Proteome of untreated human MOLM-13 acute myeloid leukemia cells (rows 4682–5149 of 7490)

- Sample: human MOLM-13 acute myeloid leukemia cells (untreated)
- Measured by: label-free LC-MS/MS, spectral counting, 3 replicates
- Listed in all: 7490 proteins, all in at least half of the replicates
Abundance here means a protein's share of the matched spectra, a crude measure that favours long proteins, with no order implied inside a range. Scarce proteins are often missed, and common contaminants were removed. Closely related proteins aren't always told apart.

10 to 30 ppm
- ABCB4, Phosphatidylcholine translocator ABCB4 [P21439]
- ABCC10, ATP-binding cassette sub-family C member 10 [Q5T3U5]
- ABCD1, ATP-binding cassette sub-family D member 1 [P33897]
- ACTMAP, Actin maturation protease [Q5BKX5]
- ADAD1, Adenosine deaminase domain-containing protein 1 [Q96M93]
- ADAMTS7, A disintegrin and metalloproteinase with thrombospondin motifs 7 [Q9UKP4]
- ADGB, Androglobin [Q8N7X0]
- ADGRE2, Adhesion G protein-coupled receptor E2 [Q9UHX3]
- ADGRG2, Adhesion G-protein coupled receptor G2 [Q8IZP9]
- ADGRV1, Adhesion G-protein coupled receptor V1 [Q8WXG9]
- AGA, N(4)-(beta-N-acetylglucosaminyl)-L-asparaginase [P20933]
- AIF1, Allograft inflammatory factor 1 [P55008]
- AK1, Adenylate kinase isoenzyme 1 [P00568]
- AKT2, RAC-beta serine/threonine-protein kinase [P31751]
- ALOX12, Polyunsaturated fatty acid lipoxygenase ALOX12 [P18054]
- ANKDD1A, Ankyrin repeat and death domain-containing protein 1A [Q495B1]
- ANKLE2, Ankyrin repeat and LEM domain-containing protein 2 [Q86XL3]
- ANKRD11, Ankyrin repeat domain-containing protein 11 [Q6UB99]
- ANKRD28, Serine/threonine-protein phosphatase 6 regulatory ankyrin repeat subunit A [O15084]
- AOX1, Aldehyde oxidase [Q06278]
- APC, Adenomatous polyposis coli protein [P25054]
- APPL2, DCC-interacting protein 13-beta [Q8NEU8]
- APTX, Aprataxin [Q7Z2E3]
- AQP6, Aquaporin-6 [Q13520]
- ARHGEF38, Rho guanine nucleotide exchange factor 38 [Q9NXL2]
- ARIH2, E3 ubiquitin-protein ligase ARIH2 [O95376]
- ARK2N, Protein ARK2N [Q96B23]
- ATAD2B, ATPase family AAA domain-containing protein 2B [Q9ULI0]
- ATF7IP2, Activating transcription factor 7-interacting protein 2 [Q5U623]
- ATN1, Atrophin-1 [P54259]
- ATP10B, Phospholipid-transporting ATPase VB [O94823]
- ATP2B1, Plasma membrane calcium-transporting ATPase 1 [P20020]
- ATP9B, Probable phospholipid-transporting ATPase IIB [O43861]
- ATPAF2, ATP synthase mitochondrial F1 complex assembly factor 2 [Q8N5M1]
- BACE2, Beta-secretase 2 [Q9Y5Z0]
- BCL10, B-cell lymphoma/leukemia 10 [O95999]
- BCL2, Apoptosis regulator Bcl-2 [P10415]
- BCO1, Beta,beta-carotene 15,15'-dioxygenase [Q9HAY6]
- BIRC2, Baculoviral IAP repeat-containing protein 2 [Q13490]
- BLVRB, Flavin reductase (NADPH) [P30043]
- BMP2K, BMP-2-inducible protein kinase [Q9NSY1]
- BORCS5, BLOC-1-related complex subunit 5 [Q969J3]
- BRK1, Protein BRICK1 [Q8WUW1]
- C16orf96, Uncharacterized protein C16orf96 [A6NNT2]
- C1orf87, Uncharacterized protein C1orf87 [Q8N0U7]
- CABIN1, Calcineurin-binding protein cabin-1 [Q9Y6J0]
- CACNA1A, Voltage-dependent P/Q-type calcium channel subunit alpha-1A [O00555]
- CARMIL1, F-actin-uncapping protein LRRC16A [Q5VZK9]
- CARMIL3, Capping protein, Arp2/3 and myosin-I linker protein 3 [Q8ND23]
- CBX8, Chromobox protein homolog 8 [Q9HC52]
- CCDC144A, Coiled-coil domain-containing protein 144A [A2RUR9]
- CCDC170, Coiled-coil domain-containing protein 170 [Q8IYT3]
- CCDC171, Coiled-coil domain-containing protein 171 [Q6TFL3]
- CCDC73, Coiled-coil domain-containing protein 73 [Q6ZRK6]
- CCDC88B, Coiled-coil domain-containing protein 88B [A6NC98]
- CCDC88C, Protein Daple [Q9P219]
- CCNT1, Cyclin-T1 [O60563]
- CD163L1, Scavenger receptor cysteine-rich type 1 protein M160 [Q9NR16]
- CD274, Programmed cell death 1 ligand 1 [Q9NZQ7]
- CDAN1, Codanin-1 [Q8IWY9]
- CDH22, Cadherin-22 [Q9UJ99]
- CDK4, Cyclin-dependent kinase 4 [P11802]
- CDYL, Chromodomain Y-like protein [Q9Y232]
- CENPQ, Centromere protein Q [Q7L2Z9]
- CENPT, Centromere protein T [Q96BT3]
- CENPX, Centromere protein X [A8MT69]
- CEP112, Centrosomal protein of 112 kDa [Q8N8E3]
- CEP76, Centrosomal protein of 76 kDa [Q8TAP6]
- CEP78, Centrosomal protein of 78 kDa [Q5JTW2]
- CEP97, Centrosomal protein of 97 kDa [Q8IW35]
- CHD9, Chromodomain-helicase-DNA-binding protein 9 [Q3L8U1]
- CHPF, Chondroitin sulfate synthase 2 [Q8IZ52]
- CKB, Creatine kinase B-type [P12277]
- CLCA1, Calcium-activated chloride channel regulator 1 [A8K7I4]
- CLCN5, H(+)/Cl(-) exchange transporter 5 [P51795]
- CLSPN, Claspin [Q9HAW4]
- CLTCL1, Clathrin heavy chain 2 [P53675]
- CNTNAP3B/CNTNAP3, Contactin-associated protein-like 3B [Q96NU0]
- CNTNAP4, Contactin-associated protein-like 4 [Q9C0A0]
- COL16A1, Collagen alpha-1(XVI) chain [Q07092]
- COL23A1, Collagen alpha-1(XXIII) chain [Q86Y22]
- COL3A1, Collagen alpha-1(III) chain [P02461]
- COL4A1, Collagen alpha-1(IV) chain [P02462]
- COL6A5, Collagen alpha-5(VI) chain [A8TX70]
- COMMD2, COMM domain-containing protein 2 [Q86X83]
- COQ2, 4-hydroxybenzoate polyprenyltransferase, mitochondrial [Q96H96]
- CORIN, Atrial natriuretic peptide-converting enzyme [Q9Y5Q5]
- CORO2A, Coronin-2A [Q92828]
- COX15, Heme A synthase COX15 [Q7KZN9]
- CPEB2, Cytoplasmic polyadenylation element-binding protein 2 [Q7Z5Q1]
- CPLANE1, Ciliogenesis and planar polarity effector 1 [Q9H799]
- CPS1, Carbamoyl-phosphate synthase [ammonia], mitochondrial [P31327]
- CREB5, Cyclic AMP-responsive element-binding protein 5 [Q02930]
- CRPPA, D-ribitol-5-phosphate cytidylyltransferase [A4D126]
- CRTC2, CREB-regulated transcription coactivator 2 [Q53ET0]
- CRYZ, Quinone oxidoreductase [Q08257]
- CSF2RB, Cytokine receptor common subunit beta [P32927]
- CSPP1, Centrosome and spindle pole-associated protein 1 [Q1MSJ5]
- CYTH4, Cytohesin-4 [Q9UIA0]
- DGKE, Diacylglycerol kinase epsilon [P52429]
- DGKH, Diacylglycerol kinase eta [Q86XP1]
- DGLUCY, D-glutamate cyclase, mitochondrial [Q7Z3D6]
- DHRS2, Dehydrogenase/reductase SDR family member 2, mitochondrial [Q13268]
- DHX40, Probable ATP-dependent RNA helicase DHX40 [Q8IX18]
- DNAH10, Dynein axonemal heavy chain 10 [Q8IVF4]
- DNAJC19, Mitochondrial import inner membrane translocase subunit TIM14 [Q96DA6]
- DNM3, Dynamin-3 [Q9UQ16]
- DNMT3A, DNA (cytosine-5)-methyltransferase 3A [Q9Y6K1]
- DPEP3, Dipeptidase 3 [Q9H4B8]
- DRC1, Dynein regulatory complex protein 1 [Q96MC2]
- DUS1L, tRNA-dihydrouridine(16/17) synthase [NAD(P)(+)]-like [Q6P1R4]
- DUS2, tRNA-dihydrouridine(20) synthase [NAD(P)+]-like [Q9NX74]
- DYNC2I2, Cytoplasmic dynein 2 intermediate chain 2 [Q96EX3]
- EBF3, Transcription factor COE3 [Q9H4W6]
- ECT2L, Epithelial cell-transforming sequence 2 oncogene-like [Q008S8]
- EEF1AKMT4, EEF1A lysine methyltransferase 4 [P0DPD7]
- EEFSEC, Selenocysteine-specific elongation factor [P57772]
- EFCC1, EF-hand and coiled-coil domain-containing protein 1 [Q9HA90]
- EHBP1, EH domain-binding protein 1 [Q8NDI1]
- EPB41L1, Band 4.1-like protein 1 [Q9H4G0]
- ERCC6, DNA excision repair protein ERCC-6 [Q03468]
- ERLEC1, Endoplasmic reticulum lectin 1 [Q96DZ1]
- ERMAP, Erythroid membrane-associated protein [Q96PL5]
- ETNK1, Ethanolamine kinase 1 [Q9HBU6]
- EXOSC5, Exosome complex component RRP46 [Q9NQT4]
- FAM120C, Constitutive coactivator of PPAR-gamma-like protein 2 [Q9NX05]
- FAM53C, Protein FAM53C [Q9NYF3]
- FBN1, Fibrillin-1 [P35555]
- FBXO41, F-box only protein 41 [Q8TF61]
- FBXO45, F-box/SPRY domain-containing protein 1 [P0C2W1]
- FBXO47, F-box only protein 47 [Q5MNV8]
- FCSK, L-fucose kinase [Q8N0W3]
- FERMT1, Fermitin family homolog 1 [Q9BQL6]
- FLOT1, Flotillin-1 [O75955]
- FMN2, Formin-2 [Q9NZ56]
- FRMD4A, FERM domain-containing protein 4A [Q9P2Q2]
- FSD2, Fibronectin type III and SPRY domain-containing protein 2 [A1L4K1]
- GALT, Galactose-1-phosphate uridylyltransferase [P07902]
- GATC, Glutamyl-tRNA(Gln) amidotransferase subunit C, mitochondrial [O43716]
- GBP2, Guanylate-binding protein 2 [P32456]
- GDAP1, Ganglioside-induced differentiation-associated protein 1 [Q8TB36]
- GK, Glycerol kinase [P32189]
- GLDC, Glycine dehydrogenase (decarboxylating), mitochondrial [P23378]
- GLIPR2, Golgi-associated plant pathogenesis-related protein 1 [Q9H4G4]
- GLUL, Glutamine synthetase [P15104]
- GMNN, Geminin [O75496]
- GPANK1, G patch domain and ankyrin repeat-containing protein 1 [O95872]
- GRAMD4, GRAM domain-containing protein 4 [Q6IC98]
- GREB1, Protein GREB1 [Q4ZG55]
- GRHL1, Grainyhead-like protein 1 homolog [Q9NZI5]
- GRIN2B, Glutamate receptor ionotropic, NMDA 2B [Q13224]
- GRK5, G protein-coupled receptor kinase 5 [P34947]
- GTF2H2C/GTF2H2, General transcription factor IIH subunit 2-like protein [Q6P1K8]
- GTF3C3, General transcription factor 3C polypeptide 3 [Q9Y5Q9]
- GUCY2D/GUCY2F, Retinal guanylyl cyclase 1 [Q02846]
- H2AC21, histone H2A type 2-B
- HDAC4, Histone deacetylase 4 [P56524]
- HHATL, Protein-cysteine N-palmitoyltransferase HHAT-like protein [Q9HCP6]
- HLA-E, HLA class I histocompatibility antigen, alpha chain E [P13747]
- HMCES, Abasic site processing protein HMCES [Q96FZ2]
- HOMER1, Homer protein homolog 1 [Q86YM7]
- HOXD13, Homeobox protein Hox-D13 [P35453]
- HSF2, Heat shock factor protein 2 [Q03933]
- HSPG2, Basement membrane-specific heparan sulfate proteoglycan core protein [P98160]
- ICE1, Little elongation complex subunit 1 [Q9Y2F5]
- IGSF10, Immunoglobulin superfamily member 10 [Q6WRI0]
- INTS10, Integrator complex subunit 10 [Q9NVR2]
- INTS7, Integrator complex subunit 7 [Q9NVH2]
- IRX6, Iroquois-class homeodomain protein IRX-6 [P78412]
- ITPKB, Inositol-trisphosphate 3-kinase B [P27987]
- ITPR2, Inositol 1,4,5-trisphosphate-gated calcium channel ITPR2 [Q14571]
- ITPR3, Inositol 1,4,5-trisphosphate-gated calcium channel ITPR3 [Q14573]
- ITPRID1, Protein ITPRID1 [Q6ZRS4]
- JAK1, Tyrosine-protein kinase JAK1 [P23458]
- KAT8, Histone acetyltransferase KAT8 [Q9H7Z6]
- KATNA1, Katanin p60 ATPase-containing subunit A1 [O75449]
- KCTD12, BTB/POZ domain-containing protein KCTD12 [Q96CX2]
- KCTD3, BTB/POZ domain-containing protein KCTD3 [Q9Y597]
- KDM2B, Lysine-specific demethylase 2B [Q8NHM5]
- KDM4A, Lysine-specific demethylase 4A [O75164]
- KDSR, 3-ketodihydrosphingosine reductase [Q06136]
- KIAA0586, Protein TALPID3 [Q9BVV6]
- KIAA0753, Protein moonraker [Q2KHM9]
- KIAA1217, Sickle tail protein homolog [Q5T5P2]
- KIF1B, Kinesin-like protein KIF1B [O60333]
- KIF5A, Kinesin heavy chain isoform 5A [Q12840]
- KIFBP, KIF-binding protein [Q96EK5]
- KIZ, Centrosomal protein kizuna [Q2M2Z5]
- KRT18, Keratin, type I cytoskeletal 18 [P05783]
- KXD1, KxDL motif-containing protein 1 [Q9BQD3]
- KYNU, Kynureninase [Q16719]
- LACTB, Serine beta-lactamase-like protein LACTB, mitochondrial [P83111]
- LAMTOR4, Ragulator complex protein LAMTOR4 [Q0VGL1]
- LATS2, Serine/threonine-protein kinase LATS2 [Q9NRM7]
- LGALS3, Galectin-3 [P17931]
- LIG4, DNA ligase 4 [P49917]
- LINC02881, Uncharacterized protein encoded by LINC02881 [B7Z368]
- LIX1L, LIX1-like protein [Q8IVB5]
- LMAN2L, VIP36-like protein [Q9H0V9]
- LOXHD1, Lipoxygenase homology domain-containing protein 1 [Q8IVV2]
- LRG1, Leucine-rich alpha-2-glycoprotein [P02750]
- LRIG3, Leucine-rich repeats and immunoglobulin-like domains protein 3 [Q6UXM1]
- LRRC17, Leucine-rich repeat-containing protein 17 [Q8N6Y2]
- LRRC41, Leucine-rich repeat-containing protein 41 [Q15345]
- LRRC7, Leucine-rich repeat-containing protein 7 [Q96NW7]
- LRRC8A, Volume-regulated anion channel subunit LRRC8A [Q8IWT6]
- MAD2L1BP, MAD2L1-binding protein [Q15013]
- MAGED2, Melanoma-associated antigen D2 [Q9UNF1]
- MAML2, Mastermind-like protein 2 [Q8IZL2]
- MAML3, Mastermind-like protein 3 [Q96JK9]
- MAP2K3, Dual specificity mitogen-activated protein kinase kinase 3 [P46734]
- MAP7D3, MAP7 domain-containing protein 3 [Q8IWC1]
- MCU, Calcium uniporter protein, mitochondrial [Q8NE86]
- MDM1, Nuclear protein MDM1 [Q8TC05]
- MEP1B, Meprin A subunit beta [Q16820]
- METTL14, N(6)-adenosine-methyltransferase non-catalytic subunit METTL14 [Q9HCE5]
- MID1IP1, Mid1-interacting protein 1 [Q9NPA3]
- MKNK1, MAP kinase-interacting serine/threonine-protein kinase 1 [Q9BUB5]
- MLLT1, Protein ENL [Q03111]
- MMTAG2, Multiple myeloma tumor-associated protein 2 [Q9BU76]
- MOB3A, MOB kinase activator 3A [Q96BX8]
- MPC2, Mitochondrial pyruvate carrier 2 [O95563]
- MPDU1, Mannose-P-dolichol utilization defect 1 protein [O75352]
- MRFAP1, MORF4 family-associated protein 1 [Q9Y605]
- MRGBP, MRG/MORF4L-binding protein [Q9NV56]
- MRPL33, Large ribosomal subunit protein bL33m [O75394]
- MRPS21, Small ribosomal subunit protein bS21m [P82921]
- MSTO1, Protein misato homolog 1 [Q9BUK6]
- MT2A, Metallothionein-2 [P02795]
- MTERF1, Transcription termination factor 1, mitochondrial [Q99551]
- MTTP, Microsomal triglyceride transfer protein large subunit [P55157]
- MXRA8, Matrix remodeling-associated protein 8 [Q9BRK3]
- MYADM, Myeloid-associated differentiation marker [Q96S97]
- MYH3, Myosin-3 [P11055]
- MYO16, Unconventional myosin-XVI [Q9Y6X6]
- MYO5A, Unconventional myosin-Va [Q9Y4I1]
- MYO5C, Unconventional myosin-Vc [Q9NQX4]
- N4BP2, NEDD4-binding protein 2 [Q86UW6]
- N4BP3, NEDD4-binding protein 3 [O15049]
- NABP1, SOSS complex subunit B2 [Q96AH0]
- NABP2, SOSS complex subunit B1 [Q9BQ15]
- NAGPA, N-acetylglucosamine-1-phosphodiester alpha-N-acetylglucosaminidase [Q9UK23]
- NBEAL1, Neurobeachin-like protein 1 [Q6ZS30]
- NCAM1, Neural cell adhesion molecule 1 [P13591]
- NCEH1, Neutral cholesterol ester hydrolase 1 [Q6PIU2]
- NCOA1, Nuclear receptor coactivator 1 [Q15788]
- NCOA7, Nuclear receptor coactivator 7 [Q8NI08]
- NDN, Necdin [Q99608]
- NDUFB1, NADH dehydrogenase [ubiquinone] 1 beta subcomplex subunit 1 [O75438]
- NECTIN2, Nectin-2 [Q92692]
- NEXMIF, Neurite extension and migration factor [Q5QGS0]
- NHS, Actin remodeling regulator NHS [Q6T4R5]
- NIM1K, Serine/threonine-protein kinase NIM1 [Q8IY84]
- NLRC3, NLR family CARD domain-containing protein 3 [Q7RTR2]
- NOS3, Nitric oxide synthase 3 [P29474]
- NOTCH2, Neurogenic locus notch homolog protein 2 [Q04721]
- NOVA1, RNA-binding protein Nova-1 [P51513]
- NPC1, NPC intracellular cholesterol transporter 1 [O15118]
- NP_001073988.2, BAH and coiled-coil domain-containing protein 1
- NP_004787.2, neurexin-3-beta isoform 1 precursor
- NP_060419.1, CUE domain-containing protein 1
- NP_112242.1, interferon-stimulated 20 kDa exonuclease-like 2
- NP_113601.2, cat eye syndrome critical region protein 2
- NP_659430.1, methylcytosine dioxygenase TET3
- NQO2, Ribosyldihydronicotinamide dehydrogenase [quinone] [P16083]
- NRIP1, Nuclear receptor-interacting protein 1 [P48552]
- NSD2, Histone-lysine N-methyltransferase NSD2 [O96028]
- NUP210L, Nuclear pore membrane glycoprotein 210-like [Q5VU65]
- NWD2, NACHT and WD repeat domain-containing protein 2 [Q9ULI1]
- OFD1, Centriole and centriolar satellite protein OFD1 [O75665]
- OR4C15, Olfactory receptor 4C15 [Q8NGM1]
- ORC2, Origin recognition complex subunit 2 [Q13416]
- ORMDL1, ORM1-like protein 1 [Q9P0S3]
- OSBPL3, Oxysterol-binding protein-related protein 3 [Q9H4L5]
- OSBPL6, Oxysterol-binding protein-related protein 6 [Q9BZF3]
- OSBPL9, Oxysterol-binding protein-related protein 9 [Q96SU4]
- PABPC1L, Polyadenylate-binding protein 1-like [Q4VXU2]
- PALM3, Paralemmin-3 [A6NDB9]
- PAN3, PAN2-PAN3 deadenylation complex subunit PAN3 [Q58A45]
- PARP11, Protein mono-ADP-ribosyltransferase PARP11 [Q9NR21]
- PARP15, Protein mono-ADP-ribosyltransferase PARP15 [Q460N3]
- PARP2, Poly [ADP-ribose] polymerase 2 [Q9UGN5]
- PARP9, Protein mono-ADP-ribosyltransferase PARP9 [Q8IXQ6]
- PCNX1, Pecanex-like protein 1 [Q96RV3]
- PCNX3, Pecanex-like protein 3 [Q9H6A9]
- PCSK5, Proprotein convertase subtilisin/kexin type 5 [Q92824]
- PDE3B, cGMP-inhibited 3',5'-cyclic phosphodiesterase 3B [Q13370]
- PDE5A, cGMP-specific 3',5'-cyclic phosphodiesterase [O76074]
- PDSS2, All trans-polyprenyl-diphosphate synthase PDSS2 [Q86YH6]
- PGPEP1, Pyroglutamyl-peptidase 1 [Q9NXJ5]
- PHRF1, PHD and RING finger domain-containing protein 1 [Q9P1Y6]
- PIEZO2, Piezo-type mechanosensitive ion channel component 2 [Q9H5I5]
- PIK3C2B, Phosphatidylinositol 4-phosphate 3-kinase C2 domain-containing subunit beta [O00750]
- PIK3CG, Phosphatidylinositol 4,5-bisphosphate 3-kinase catalytic subunit gamma isoform [P48736]
- PIK3IP1, Phosphoinositide-3-kinase-interacting protein 1 [Q96FE7]
- PIP4P2, Type 2 phosphatidylinositol 4,5-bisphosphate 4-phosphatase [Q8N4L2]
- PIP5K1C, Phosphatidylinositol 4-phosphate 5-kinase type-1 gamma [O60331]
- PKDREJ, Polycystin family receptor for egg jelly [Q9NTG1]
- PKHD1L1, Fibrocystin-L [Q86WI1]
- PKP2, Plakophilin-2 [Q99959]
- PLB1, Phospholipase B1, membrane-associated [Q6P1J6]
- PLCB2, 1-phosphatidylinositol 4,5-bisphosphate phosphodiesterase beta-2 [Q00722]
- PLEKHG1, Pleckstrin homology domain-containing family G member 1 [Q9ULL1]
- PLEKHH1, Pleckstrin homology domain-containing family H member 1 [Q9ULM0]
- PLEKHM1, Pleckstrin homology domain-containing family M member 1 [Q9Y4G2]
- PLP2, Proteolipid protein 2 [Q04941]
- POLK, DNA polymerase kappa [Q9UBT6]
- POLQ, DNA polymerase theta [O75417]
- POLR2I, DNA-directed RNA polymerase II subunit RPB9 [P36954]
- PPL, Periplakin [O60437]
- PPP2R5C, Serine/threonine-protein phosphatase 2A 56 kDa regulatory subunit gamma isoform [Q13362]
- PRKAB1, 5'-AMP-activated protein kinase subunit beta-1 [Q9Y478]
- PRR14, Proline-rich protein 14 [Q9BWN1]
- PRUNE2, Protein prune homolog 2 [Q8WUY3]
- PSD4, PH and SEC7 domain-containing protein 4 [Q8NDX1]
- PTPRE, Receptor-type tyrosine-protein phosphatase epsilon [P23469]
- PTPRH, Receptor-type tyrosine-protein phosphatase H [Q9HD43]
- PUDP, Pseudouridine-5'-phosphatase [Q08623]
- R3HCC1L, Coiled-coil domain-containing protein R3HCC1L [Q7Z5L2]
- RAB4A, Ras-related protein Rab-4A [P20338]
- RAB5B, Ras-related protein Rab-5B [P61020]
- RAPH1, Ras-associated and pleckstrin homology domains-containing protein 1 [Q70E73]
- RASSF3, Ras association domain-containing protein 3 [Q86WH2]
- RBM23, Probable RNA-binding protein 23 [Q86U06]
- RBPJ, Recombining binding protein suppressor of hairless [Q06330]
- RDX, Radixin [P35241]
- REEP4, Receptor expression-enhancing protein 4 [Q9H6H4]
- REL, Proto-oncogene c-Rel [Q04864]
- RFXAP, Regulatory factor X-associated protein [O00287]
- RHOT1, Mitochondrial Rho GTPase 1 [Q8IXI2]
- RIOX1, Ribosomal oxygenase 1 [Q9H6W3]
- RNASE6, Ribonuclease K6 [Q93091]
- RNF17, RING finger protein 17 [Q9BXT8]
- RNF181, E3 ubiquitin-protein ligase RNF181 [Q9P0P0]
- RPS6KA4, Ribosomal protein S6 kinase alpha-4 [O75676]
- RSL24D1, Probable ribosome biogenesis protein RLP24 [Q9UHA3]
- RTBDN, Retbindin [Q9BSG5]
- RTEL1, Regulator of telomere elongation helicase 1 [Q9NZ71]
- RUNDC1, RUN domain-containing protein 1 [Q96C34]
- RUNX1T1, Protein CBFA2T1 [Q06455]
- RXFP1, Relaxin receptor 1 [Q9HBX9]
- SALL3, Sal-like protein 3 [Q9BXA9]
- SCLY, Selenocysteine lyase [Q96I15]
- SCO2, Protein SCO2 homolog, mitochondrial [O43819]
- SCRN3, Secernin-3 [Q0VDG4]
- SDC2, Syndecan-2 [P34741]
- SDK1, Protein sidekick-1 [Q7Z5N4]
- SEMA5A, Semaphorin-5A [Q13591]
- SEMA6D, Semaphorin-6D [Q8NFY4]
- SEPTIN14, Septin-14 [Q6ZU15]
- SETD2, Histone-lysine N-methyltransferase SETD2 [Q9BYW2]
- SETDB1, Histone-lysine N-methyltransferase SETDB1 [Q15047]
- SETMAR, Histone-lysine N-methyltransferase SETMAR [Q53H47]
- SFXN5, Sideroflexin-5 [Q8TD22]
- SGF29, SAGA-associated factor 29 [Q96ES7]
- SI, Sucrase-isomaltase, intestinal [P14410]
- SIRT1, NAD-dependent protein deacetylase sirtuin-1 [Q96EB6]
- SLC10A1, Hepatic sodium/bile acid cotransporter [Q14973]
- SLC20A1, Sodium-dependent phosphate transporter 1 [Q8WUM9]
- SLC20A2, Sodium-dependent phosphate transporter 2 [Q08357]
- SLC22A17, Solute carrier family 22 member 17 [Q8WUG5]
- SLC25A32, Solute carrier family 25 member 32 [Q9H2D1]
- SLC26A2, Sulfate transporter [P50443]
- SLC26A5, Prestin [P58743]
- SLC26A8, Testis anion transporter 1 [Q96RN1]
- SLC27A1, Long-chain fatty acid transport protein 1 [Q6PCB7]
- SLC27A3, Long-chain fatty acid transport protein 3 [Q5K4L6]
- SLC35B2, Adenosine 3'-phospho 5'-phosphosulfate transporter 1 [Q8TB61]
- SLC35E1, Solute carrier family 35 member E1 [Q96K37]
- SLC7A2, Cationic amino acid transporter 2 [P52569]
- SLC9C1, Solute carrier family 9 member C1 [Q4G0N8]
- SLITRK4, SLIT and NTRK-like protein 4 [Q8IW52]
- SMC5, Structural maintenance of chromosomes protein 5 [Q8IY18]
- SMC6, Structural maintenance of chromosomes protein 6 [Q96SB8]
- SMG1, Serine/threonine-protein kinase SMG1 [Q96Q15]
- SORCS2, VPS10 domain-containing receptor SorCS2 [Q96PQ0]
- SOX2, Transcription factor SOX-2 [P48431]
- SPAG17, Sperm-associated antigen 17 [Q6Q759]
- SPATA31H1, Spermatogenesis-associated protein 31H1 [Q68DN1]
- SPEF2, Sperm flagellar protein 2 [Q9C093]
- SPG7, Mitochondrial inner membrane m-AAA protease component paraplegin [Q9UQ90]
- SPINK5, Serine protease inhibitor Kazal-type 5 [Q9NQ38]
- SPNS2, Sphingosine-1-phosphate transporter SPNS2 [Q8IVW8]
- SPTY2D1, Protein SPT2 homolog [Q68D10]
- SRA1, Steroid receptor RNA activator 1 [Q9HD15]
- SRPK2, SRSF protein kinase 2 [P78362]
- SSPOP, SCO-spondin [A2VEC9]
- ST6GALNAC2, Alpha-N-acetylgalactosaminide alpha-2,6-sialyltransferase 2 [Q9UJ37]
- STK36, Serine/threonine-protein kinase 36 [Q9NRP7]
- STX16, Syntaxin-16 [O14662]
- STXBP5, Syntaxin-binding protein 5 [Q5T5C0]
- SYBU, Syntabulin [Q9NX95]
- SYNJ1, Synaptojanin-1 [O43426]
- SYNM, Synemin [O15061]
- SYNPO2, Synaptopodin-2 [Q9UMS6]
- TAP1, Antigen peptide transporter 1 [Q03518]
- TAX1BP1, Tax1-binding protein 1 [Q86VP1]
- TBC1D8, TBC1 domain family member 8 [O95759]
- TBK1, Serine/threonine-protein kinase TBK1 [Q9UHD2]
- TBX2, T-box transcription factor TBX2 [Q13207]
- TCTN2, Tectonic-2 [Q96GX1]
- TEC, Tyrosine-protein kinase Tec [P42680]
- TESC, Calcineurin B homologous protein 3 [Q96BS2]
- TEX2, Testis-expressed protein 2 [Q8IWB9]
- THAP12, 52 kDa repressor of the inhibitor of the protein kinase [O43422]
- THUMPD2, U6 snRNA (guanine-N(2))-methyltransferase THUMPD2 [Q9BTF0]
- TIE1, Tyrosine-protein kinase receptor Tie-1 [P35590]
- TIMM17B, Mitochondrial import inner membrane translocase subunit Tim17-B [O60830]
- TMED4, Transmembrane emp24 domain-containing protein 4 [Q7Z7H5]
- TMEM131L, Transmembrane protein 131-like [A2VDJ0]
- TMEM167A, Protein kish-A [Q8TBQ9]
- TMTC1, Protein O-mannosyl-transferase TMTC1 [Q8IUR5]
- TOLLIP, Toll-interacting protein [Q9H0E2]
- TOM1L2, TOM1-like protein 2 [Q6ZVM7]
- TPK1, Thiamine pyrophosphokinase 1 [Q9H3S4]
- TRAPPC2, Trafficking protein particle complex subunit 2 [P0DI81]
- TRIM22, E3 ubiquitin-protein ligase TRIM22 [Q8IYM9]
- TRIM26, Tripartite motif-containing protein 26 [Q12899]
- TRIP4, Activating signal cointegrator 1 [Q15650]
- TRMT13, tRNA:m(4)X modification enzyme TRM13 homolog [Q9NUP7]
- TRPC5, Short transient receptor potential channel 5 [Q9UL62]
- TRPM2, Transient receptor potential cation channel subfamily M member 2 [O94759]
- TRPM6, Transient receptor potential cation channel subfamily M member 6 [Q9BX84]
- TSGA10IP, Testis-specific protein 10-interacting protein [Q3SY00]
- TSHZ3, Teashirt homolog 3 [Q63HK5]
- TTLL5, Tubulin polyglutamylase TTLL5 [Q6EMB2]
- TUBB2B, Tubulin beta-2B chain [Q9BVA1]
- UAP1L1, UDP-N-acetylhexosamine pyrophosphorylase-like protein 1 [Q3KQV9]
- UBE2Z, Ubiquitin-conjugating enzyme E2 Z [Q9H832]
- UBL4A, Ubiquitin-like protein 4A [P11441]
- UBN2, Ubinuclein-2 [Q6ZU65]
- UBXN4, UBX domain-containing protein 4 [Q92575]
- UHRF2, E3 ubiquitin-protein ligase UHRF2 [Q96PU4]
- ULK2, Serine/threonine-protein kinase ULK2 [Q8IYT8]
- UPF3A, Regulator of nonsense transcripts 3A [Q9H1J1]
- USE1, Vesicle transport protein USE1 [Q9NZ43]
- USP44, Ubiquitin carboxyl-terminal hydrolase 44 [Q9H0E7]
- UVRAG, UV radiation resistance-associated gene protein [Q9P2Y5]
- UXT, Protein UXT [Q9UBK9]
- VAT1L, Synaptic vesicle membrane protein VAT-1 homolog-like [Q9HCJ6]
- WASL, Actin nucleation-promoting factor WASL [O00401]
- WRNIP1, ATPase WRNIP1 [Q96S55]
- XP_001716413.5, uncharacterized protein LOC388210
- XP_001717260.4, uncharacterized protein LOC645177
- XP_002343192.1, ovostatin homolog 2
- XP_003959998.1, ankyrin repeat domain-containing protein 62 isoform 2
- XP_003959999.1, uncharacterized protein LOC101059922
- YPEL5, Protein yippee-like 5 [P62699]
- ZC3H12C, Probable ribonuclease ZC3H12C [Q9C0D7]
- ZER1, Protein zer-1 homolog [Q7Z7L7]
- ZFC3H1, Zinc finger C3H1 domain-containing protein [O60293]
- ZFHX3, Zinc finger homeobox protein 3 [Q15911]
- ZFYVE26, Zinc finger FYVE domain-containing protein 26 [Q68DK2]
- ZGRF1, 5'-3' DNA helicase ZGRF1 [Q86YA3]
- ZNF148, Zinc finger protein 148 [Q9UQR1]
- ZNF202, Zinc finger protein 202 [O95125]
- ZNF236, Zinc finger protein 236 [Q9UL36]
- ZNF24, Zinc finger protein 24 [P17028]
- ZNF285, Zinc finger protein 285 [Q96NJ3]
- ZNF385B, Zinc finger protein 385B [Q569K4]
- ZNF462, Zinc finger protein 462 [Q96JM2]
- ZNF467, Zinc finger protein 467 [Q7Z7K2]
- ZNF512B, Zinc finger protein 512B [Q96KM6]
- ZNF534, Zinc finger protein 534 [Q76KX8]
- ZNF800, Zinc finger protein 800 [Q2TB10]
- ZNF804B, Zinc finger protein 804B [A4D1E1]
- ZP2, Zona pellucida sperm-binding protein 2 [Q05996]
- ZUP1, Zinc finger-containing ubiquitin peptidase 1 [Q96AP4]